FGD6 – FYVE, RhoGEF and PH domain-containing protein 6 in Homo sapiens [Q6ZV73]

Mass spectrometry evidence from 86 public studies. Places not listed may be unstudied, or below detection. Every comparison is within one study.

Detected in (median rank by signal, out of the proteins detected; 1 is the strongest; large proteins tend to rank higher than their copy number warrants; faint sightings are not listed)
fibroblastic foci  #500 of 2700 (1 study)
honeycomb cyst airway  #720 of 3500 (1 study)
epithelium overlying fibroblastic foci  #690 of 2500 (1 study)
small airway  #880 of 2600 (1 study)
urothelial cells (Homo sapiens with BK polyomavirus)  #1700 of 7500 (1 study)
sweat  #610 of 900 (1 study)
urothelial cells  #1800 of 7500 (1 study)
bronchial epithelial cells (Homo sapiens with Severe acute respiratory syndrome-related coronavirus)  #1600 of 5400 (1 study)
bronchial epithelial cells (Homo sapiens with Severe acute respiratory syndrome coronavirus 2)  #1600 of 5400 (1 study)
renal proximal tubular epithelial cells  #2100 of 7500 (1 study)
renal proximal tubular epithelial cells (Homo sapiens with BK polyomavirus)  #2100 of 7500 (1 study)
bronchial epithelial cells  #2000 of 5500 (1 study)
embryoid bodies  #2600 of 9500 (1 study)
A549 cells (Homo sapiens with Simian adenovirus Y25 with Severe acute respiratory syndrome coronavirus 2)  #2400 of 6400 (1 study)
SEM cells  #2700 of 8100 (1 study)
pancreatic duct-like organoids  #1900 of 3900 (1 study)
A549-ACE2 cells (Homo sapiens with Severe acute respiratory syndrome coronavirus 2)  #2600 of 6300 (1 study)
transplanted colon organoids  #2800 of 6700 (1 study)
colon goblet cells  #2800 of 6800 (1 study)
NCI-H1568 cells  #2900 of 7200 (1 study)
pancreatic stellate cells  #2300 of 4200 (1 study)
A549-ACE2 cells  #2800 of 6300 (1 study)
hESC-derived organoids  #3000 of 7200 (1 study)
A549 cells (Homo sapiens with Severe acute respiratory syndrome coronavirus 2)  #2900 of 6000 (2 studies, 2700 to 3000)
A549 cells (Homo sapiens with Influenza A virus)  #3700 of 8600 (3 studies, 3400 to 4300)
Panc 10.05 cells  #3000 of 5500 (1 study)
urinary bladder  #2800 of 4600 (1 study)
head and neck squamous cell carcinoma tumor  #4100 of 9200 (1 study)
HCCLM3 cells  #3300 of 5800 (1 study)
kidney tubular epithelial cells  #4200 of 9200 (1 study)
AsPC-1 cells  #3600 of 6700 (1 study)
A549 cells  #3800 of 7400 (10 studies, middle half 3300 to 4600)
Calu-3 cells (Homo sapiens with Severe acute respiratory syndrome coronavirus 2)  #4200 of 7500 (2 studies, 3400 to 5100)
HaCaT cells (Homo sapiens with Human alphaherpesvirus 1)  #3700 of 5800 (1 study)
HaCaT cells  #3800 of 5800 (1 study)
A549 cells (Homo sapiens with Influenza B virus)  #3700 of 5300 (1 study)
HT-29 cells  #4200 of 6800 (1 study)
induced pluripotent stem cells  #4600 of 7700 (3 studies, 3800 to 6200)
SNU-C5 cells (Homo sapiens with Escherichia coli)  #5000 of 9100 (1 study)
SNU-C5 cells  #4700 of 8000 (1 study)
iPSC-derived cardiomyocytes  #4900 of 8600 (2 studies, 3300 to 6500)
A549-hACE2 cells (Homo sapiens with Severe acute respiratory syndrome coronavirus 2)  #4400 of 6700 (1 study)
A549-hACE2 cells  #4500 of 6700 (1 study)
embryonic stem cells  #5300 of 9300 (2 studies, 5200 to 5400)
OECM-1 cells  #4500 of 6700 (1 study)
Jurkat cells  #5100 of 7700 (1 study)
foreskin fibroblasts  #5400 of 8800 (1 study)
HCT116 cells  #5100 of 7900 (2 studies, 3100 to 7200)
trophectoderm-like cells  #5400 of 8600 (1 study)
HFFF-TERT fibroblasts (Homo sapiens with human cytomegalovirus)  #5000 of 7300 (1 study)
BT-20 cells  #5600 of 8100 (1 study)
HT-1080 cells  #5900 of 8900 (1 study)
lentoid bodies  #6000 of 8700 (1 study)
LS180 cells  #6900 of 11000 (1 study)
D283 Med cells  #6500 of 9600 (1 study)
MDA-MB-468 cells  #7100 of 11000 (1 study)
1321N1 cells  #7100 of 11000 (1 study)

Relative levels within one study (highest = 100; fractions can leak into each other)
HCC1143 cells 100, SUM149PT cells 90, BT-20 cells 84, HCC38 cells 82, down to MCF7 cells 33
MDA-MB-231 cells 100, MDA-MB-468 cells 86, MDA-MB-453 cells 81, SUM185PE cells 74, down to HCC2157 cells 40
embryoid bodies 100, embryonic stem cells 78, foreskin fibroblasts 51
KARPAS-45 cells 100, SUP-B15 cells 100, NALL-1 cells 95, NALM-6 cells 93, down to NALM-16 cells 28
Panc 10.05 cells 100, AsPC-1 cells 74, MIA PaCa-2 cells 2, PANC-1 cells 2, down to HPAC cells 1

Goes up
TNFa-mix vs untreated [human Caco-2 cells]: quantified only in TNFa-mix (n=6)
SARS-CoV-2 infection (24 h) vs mock [human Calu-3 cells]: 1.3-fold (n=3)
TGFB1 (10 ng/mL, 48 h) vs untreated [human HCCLM3 hepatocellular carcinoma cells]: 1.8-fold (n=3)
day 6 vs day 0 of neuronal differentiation [H9 human embryonic stem cells differentiating into induced neurons by NGN2 induction]: 1.5-fold (n=2)
day 10 vs day 0 of neuronal differentiation [H9 human embryonic stem cells differentiating into induced neurons by NGN2 induction]: 1.4-fold (n=2)
day 12 vs day 0 of neuronal differentiation [H9 human embryonic stem cells differentiating into induced neurons by NGN2 induction]: 1.4-fold (n=2)
iPSC 201B7 vs parental dermal fibroblasts [human induced pluripotent stem cells 201B7 vs human dermal fibroblasts HDF1388 in culture]: quantified only in iPSC (n=3)
day 4 of differentiation vs day 0 iPSCs [human Ff-I01 iPSCs differentiated into hepatocyte-like cells in 2D culture]: 3.3-fold (n=2)
day 7 of differentiation vs day 0 iPSCs [human Ff-I01 iPSCs differentiated into hepatocyte-like cells in 2D culture]: 1.7-fold (n=3)
day 9 of differentiation vs day 0 iPSCs [human Ff-I01 iPSCs differentiated into hepatocyte-like cells in 2D culture]: 2.7-fold (n=3)
day 11 of differentiation vs day 0 iPSCs [human Ff-I01 iPSCs differentiated into hepatocyte-like cells in 2D culture]: 1.7-fold (n=3)
RMC-7977 (168 h) vs DMSO [human PANC-1 pancreatic cancer cells]: 1.9-fold (n=3)
differentiated vs undifferentiated, wild type [human SH-SY5Y neuroblastoma cells]: quantified only in Diff WT (n=3)
acidic pH 6.4 vs pH 7.4, both in hypoxia [human SW1222 colorectal cancer cells]: 1.9-fold (n=3)

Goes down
tubercidin vs DMSO, SARS-CoV infected [human A549-ACE2 cells]: quantified only in SARS-CoV DMSO (n=4)
cortical organoids (IDMA medium) vs undifferentiated iPSCs [10-week cortical organoids differentiated from human induced pluripotent stem cells vs human induced pluripotent stem cells (UCLiOO017-A-1 line)]: quantified only in iPSC (n=3)
covalent PIN1 inhibitor CL41 vs DMSO [cultured human cells]: 1.5-fold (n=2)
covalent PIN1 inhibitor CL71 vs DMSO [cultured human cells]: 1.5-fold (n=2)
doxycycline-induced SPG7 E409Q vs uninduced (DMSO) [human HEK cells with inducible His-tagged SPG7]: 2.1-fold (n=5)
induced hepatocytes vs iPSCs, both control [induced hepatocytes differentiated from human iPSCs in culture vs human induced pluripotent stem cells]: quantified only in iPSC control (n=5)
day 7 of neuronal induction vs undifferentiated iPSCs [human iPSC-derived cells carrying doxycycline-inducible NGN2, cultured feeder-free]: 1.8-fold (n=3)
day 14 of neuronal induction vs undifferentiated iPSCs [human iPSC-derived cells carrying doxycycline-inducible NGN2, cultured feeder-free]: 1.9-fold (n=3)
lesional vs non-lesional skin of psoriasis patients [laser-microdissected inner epidermis (excluding stratum corneum) of human skin biopsies]: 3-fold (n=8)
lesional psoriasis skin vs healthy control skin [laser-microdissected inner epidermis (excluding stratum corneum) of human skin biopsies]: 3.1-fold (n=8)
day 60 vs day 5 of maturation, cTnC D65A mutant [human iPSC-derived cardiomyocytes]: 8.4-fold (n=3)
day 21 of neuronal differentiation vs undifferentiated iPSCs [human KOLF2.1J iPSCs differentiated into neurons in culture]: 6.9-fold (n=5)
large cell neuroendocrine carcinoma vs adenocarcinoma [early-stage non-small cell lung cancer tumours]: 1.4-fold (n=10)
IFN-γ (48 h) vs no IFN-γ, both with negative control siRNA [human NCI-H1944 lung adenocarcinoma cells]: 1.4-fold (n=3)
IFN-γ (48 h) vs no IFN-γ, both with PTP4A1 siRNA [human NCI-H1944 lung adenocarcinoma cells]: 1.3-fold (n=3)
5 uM brequinar (24 h) vs DMSO [human PaTu-8988T pancreatic cancer cells]: 1.5-fold (n=3)
2% DMSO vs N2B27 medium without DMSO [human naive pluripotent stem cells differentiated in 2D culture toward trophectoderm]: 1.6-fold

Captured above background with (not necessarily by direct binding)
CD9-TurboID vs cytosolic TurboID, 30 min biotin [streptavidin pull-downs of biotinylated proteins from CD9-knockout human A549 lung epithelial cells]: 15-fold (n=3)
CD9-TurboID vs cytosolic TurboID, 60 min biotin [streptavidin pull-downs of biotinylated proteins from CD9-knockout human A549 lung epithelial cells]: quantified only in CD9 uninfected 60 min (n=3)
CD9-TurboID vs cytosolic TurboID, 240 min biotin [streptavidin pull-downs of biotinylated proteins from CD9-knockout human A549 lung epithelial cells]: 7.7-fold (n=3)
anti-SND1 pull-down vs IgG, SARS-CoV-2 infected cells [co-immunoprecipitations from human A549-ACE2 cells]: 2-fold (n=2)
TurboID-TTC5 pull-down vs untagged cells, both DMSO [streptavidin pull-downs of biotinylated proteins from human Flp-In T-REx HEK293 cells]: 2.3-fold (n=2)
LYN-miniTurbo pull-down vs GFP-miniTurbo, both DMSO [streptavidin pull-downs of miniTurbo proximity labelling in human Flp-In T-REx 293 cells]: 3.3-fold (n=3)

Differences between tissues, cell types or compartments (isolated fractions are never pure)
cultured fibroblasts vs cultured keratinocytes [Homo sapiens]: quantified only in keratinocytes (n=5)
epithelium overlying fibroblastic foci vs IPF alveoli [laser-capture microdissected formalin-fixed lung tissue from humans]: 11-fold higher (n=11)
foreskin fibroblasts vs HS980 embryonic stem cells [Homo sapiens]: 1.5-fold lower (n=3)

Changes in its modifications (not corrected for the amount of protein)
S1197 phosphorylation (Q6ZV73): 30 min anti-IgM stimulation vs unstimulated, both with DMSO solvent [human BL-2 Burkitt lymphoma cells]: 2.2-fold lower (n=2)
S1197 phosphorylation (Q6ZV73): cisplatin for 24 h vs untreated, V5 control cells [human OVCAR5 ovarian cancer cells]: 1.7-fold higher (n=4)
S1288 phosphorylation (Q6ZV73): 4 days vs 0 min of differentiation [human pluripotent stem cells differentiating into cerebral organoids]: 1.5-fold lower (n=4)
S1288 phosphorylation (Q6ZV73): 8 days vs 0 min of differentiation [human pluripotent stem cells differentiating into cerebral organoids]: 1.4-fold lower (n=4)
S1293 phosphorylation (Q6ZV73): 30 min anti-IgM stimulation vs unstimulated, both with DMSO solvent [human BL-2 Burkitt lymphoma cells]: 1.5-fold lower (n=2)
S1293 phosphorylation (Q6ZV73): MRTX1257 (24 h) vs DMSO [human NCI-H358 lung cancer cells]: 1.4-fold lower (n=4)
S1293 phosphorylation (Q6ZV73): copanlisib (24 h) vs vehicle control (24 h) [human pancreatic ductal adenocarcinoma cells]: 1.7-fold lower (n=3)
S1293 phosphorylation (Q6ZV73): copanlisib plus subasumstat (24 h) vs vehicle control (24 h) [human pancreatic ductal adenocarcinoma cells]: 1.6-fold lower (n=3)
S1293 phosphorylation (Q6ZV73): USP7 inhibitor (2 h) vs untreated [human retinal pigment epithelial cells]: 1.4-fold lower (n=3)
S1293 phosphorylation (Q6ZV73): USP7 inhibitor (4 h) vs untreated [human retinal pigment epithelial cells]: 1.5-fold lower (n=2)
S1293 phosphorylation (Q6ZV73): okadaic acid vs untreated [human retinal pigment epithelial cells]: 1.3-fold lower (n=3)
S1293 phosphorylation (Q6ZV73): 4 days vs 0 min of differentiation [human pluripotent stem cells differentiating into cerebral organoids]: 1.4-fold lower (n=4)
S1293 phosphorylation (Q6ZV73): 8 days vs 0 min of differentiation [human pluripotent stem cells differentiating into cerebral organoids]: 1.5-fold lower (n=4)
S1299 phosphorylation (Q6ZV73): cisplatin for 24 h vs untreated, V5 control cells [human OVCAR5 ovarian cancer cells]: 2.1-fold lower (n=4)
S226 phosphorylation (Q6ZV73): 10% serum (10 min) vs untreated [human DLD-1 cells]: 11-fold higher (n=4)
S228 phosphorylation (Q6ZV73): 10% serum (10 min) vs untreated [human HaCaT cells]: 59-fold lower (n=4)
S231 phosphorylation (Q6ZV73): HBSS starvation (1 h) vs fed DMEM [human A549 cells]: 2.3-fold higher (n=6)
S231 phosphorylation (Q6ZV73): 30 min anti-IgM stimulation vs unstimulated, both with DMSO solvent [human BL-2 Burkitt lymphoma cells]: 2.3-fold lower (n=2)
S410 phosphorylation (Q6ZV73): RICTOR shRNA vs scrambled shRNA, both not irradiated [human ACHN kidney cancer cells with RICTOR shRNA vs human ACHN kidney cancer cells with scrambled shRNA]: 1.9-fold lower (n=4)
S410 phosphorylation (Q6ZV73): 10% serum (10 min) vs untreated [human BT-474 cells]: 2.8-fold lower (n=4)
S410 phosphorylation (Q6ZV73): 10% serum (10 min) vs untreated [human HaCaT cells]: 2.4-fold higher (n=4)
S410 phosphorylation (Q6ZV73): 10% serum (10 min) vs untreated [human ML-1 cells]: 3-fold lower (n=4)
S410 phosphorylation (Q6ZV73): cisplatin for 24 h vs untreated, V5-CT45 cells [human OVCAR5 ovarian cancer cells]: quantified only in CT45 untreated (n=4)
S417 phosphorylation (Q6ZV73): 30 min anti-IgM stimulation vs unstimulated, both with DMSO solvent [human BL-2 Burkitt lymphoma cells]: 5.2-fold lower (n=2)
S454 phosphorylation (Q6ZV73): 30 min anti-IgM stimulation vs unstimulated, both with DMSO solvent [human BL-2 Burkitt lymphoma cells]: 2.9-fold higher (n=2)
S515 phosphorylation (Q6ZV73): 30 min anti-IgM stimulation vs unstimulated, both with DMSO solvent [human BL-2 Burkitt lymphoma cells]: 2.5-fold lower (n=2)
S515 phosphorylation (Q6ZV73): cisplatin for 24 h vs untreated, V5 control cells [human OVCAR5 ovarian cancer cells]: 1.6-fold lower (n=4)
S515 phosphorylation (Q6ZV73): USP7 inhibitor (2 h) vs untreated [human retinal pigment epithelial cells]: 1.4-fold lower (n=3)
S515 phosphorylation (Q6ZV73): okadaic acid vs untreated [human retinal pigment epithelial cells]: 1.4-fold lower (n=3)
S515 phosphorylation (Q6ZV73): 4 days vs 0 min of differentiation [human pluripotent stem cells differentiating into cerebral organoids]: 1.7-fold lower (n=4)
S515 phosphorylation (Q6ZV73): 8 days vs 0 min of differentiation [human pluripotent stem cells differentiating into cerebral organoids]: 1.5-fold lower (n=4)
S515 phosphorylation (Q6ZV73): MRTX1257 (72 h) vs DMSO [human SW837 colorectal cancer cells]: 1.4-fold lower (n=4)
S554 phosphorylation (Q6ZV73): 10% serum (10 min) vs untreated [human BT-474 cells]: 110-fold lower (n=4)
S554 phosphorylation (Q6ZV73): 10% serum (10 min) vs untreated [human DLD-1 cells]: 2.4-fold lower (n=4)
S554 phosphorylation (Q6ZV73): 10% serum (10 min) vs untreated [human ML-1 cells]: 34-fold lower (n=4)
S554 phosphorylation (Q6ZV73): LB-100 (4 µM, 12 h) vs untreated [human SW-480 colorectal adenocarcinoma cells]: 1.6-fold higher (n=4)
S605 phosphorylation (Q6ZV73): 10% serum (10 min) vs untreated [human DLD-1 cells]: 1.8-fold higher (n=4)
S605 phosphorylation (Q6ZV73): 10% serum (10 min) vs untreated [human HaCaT cells]: 3-fold higher (n=4)
S605 phosphorylation (Q6ZV73): glucagon vs vehicle [human hepatocellular carcinoma cells, phosphopeptide-enriched]: quantified only in glucagon (n=4)
S605 phosphorylation (Q6ZV73): DYRK1B-SFB overexpression (doxycycline, 36 h) vs DYRK1B control line [human RPE1 epithelial cells]: 1.4-fold lower (n=2)
S651 phosphorylation (Q6ZV73): 10% serum (10 min) vs untreated [human BT-474 cells]: 11-fold lower (n=4)
S651 phosphorylation (Q6ZV73): 10% serum (10 min) vs untreated [human DLD-1 cells]: 4.1-fold lower (n=4)
S692 phosphorylation (Q6ZV73): 10% serum (10 min) vs untreated [human BT-474 cells]: 1.6-fold lower (n=4)
S692 phosphorylation (Q6ZV73): cisplatin for 24 h vs untreated, V5-CT45 cells [human OVCAR5 ovarian cancer cells]: 2.2-fold lower (n=4)
S692 phosphorylation (Q6ZV73): USP7 inhibitor (2 h) vs untreated [human retinal pigment epithelial cells]: 1.8-fold lower (n=3)
S692 phosphorylation (Q6ZV73): USP7 inhibitor (4 h) vs untreated [human retinal pigment epithelial cells]: 1.8-fold lower (n=2)
S697 phosphorylation (Q6ZV73): 30 min anti-IgM stimulation vs unstimulated, both with DMSO solvent [human BL-2 Burkitt lymphoma cells]: 1.8-fold lower (n=2)
S697 phosphorylation (Q6ZV73): DYRK1A(WT)-SFB overexpression vs parental [human RPE-1 retinal pigment epithelial cells]: 1.4-fold higher (n=4)
S697 phosphorylation (Q6ZV73): kinase-dead DYRK1A(K188R)-SFB vs wild-type DYRK1A-SFB overexpression [human RPE-1 retinal pigment epithelial cells]: 1.5-fold lower (n=4)
S70 phosphorylation (Q6ZV73): 4 days vs 0 min of differentiation [human pluripotent stem cells differentiating into cerebral organoids]: 1.5-fold lower (n=4)
S70 phosphorylation (Q6ZV73): 8 days vs 0 min of differentiation [human pluripotent stem cells differentiating into cerebral organoids]: 1.5-fold lower (n=4)
S721 phosphorylation (Q6ZV73): RICTOR shRNA vs scrambled shRNA, both not irradiated [human ACHN kidney cancer cells with RICTOR shRNA vs human ACHN kidney cancer cells with scrambled shRNA]: 1.9-fold lower (n=4)
S721 phosphorylation (Q6ZV73): 30 min anti-IgM stimulation vs unstimulated, both with DMSO solvent [human BL-2 Burkitt lymphoma cells]: 1.3-fold lower (n=2)
S721 phosphorylation (Q6ZV73): 10% serum (10 min) vs untreated [human BT-474 cells]: 2.5-fold lower (n=4)
S721 phosphorylation (Q6ZV73): 10% serum (10 min) vs untreated [human cardiac myocytes (HCM) in culture]: 2.4-fold lower (n=4)
S721 phosphorylation (Q6ZV73): 10% serum (10 min) vs untreated [human MIA PaCa-2 cells]: 1.6-fold lower (n=4)
S721 phosphorylation (Q6ZV73): 10% serum (10 min) vs untreated [human ML-1 cells]: 3.6-fold lower (n=4)
S721 phosphorylation (Q6ZV73): 8 days vs 0 min of differentiation [human pluripotent stem cells differentiating into cerebral organoids]: 1.3-fold lower (n=4)
Y748 phosphorylation (Q6ZV73): 30 min anti-IgM stimulation vs unstimulated, both with DMSO solvent [human BL-2 Burkitt lymphoma cells]: 1.6-fold higher (n=2)
Y748 phosphotyrosine (Q6ZV73): BTK L528W vs wild-type BTK, both DMSO-treated [human TMD8 lymphoma cells expressing BTK]: 2.4-fold higher (n=2)
Y748 phosphotyrosine (Q6ZV73): pirtobrutinib vs DMSO in wild-type BTK cells [human TMD8 lymphoma cells expressing BTK]: 2.7-fold higher (n=2)
Y748 phosphotyrosine (Q6ZV73): pirtobrutinib vs DMSO in BTK L528W cells [human TMD8 lymphoma cells expressing BTK]: 1.7-fold higher (n=3)
Y760 phosphotyrosine (Q6ZV73): BTK L528W vs wild-type BTK, both DMSO-treated [human TMD8 lymphoma cells expressing BTK]: 2.3-fold higher (n=2)
Y760 phosphotyrosine (Q6ZV73): pirtobrutinib vs DMSO in wild-type BTK cells [human TMD8 lymphoma cells expressing BTK]: 2.9-fold higher (n=2)
Y760 phosphotyrosine (Q6ZV73): pirtobrutinib vs DMSO in BTK L528W cells [human TMD8 lymphoma cells expressing BTK]: 2-fold higher (n=3)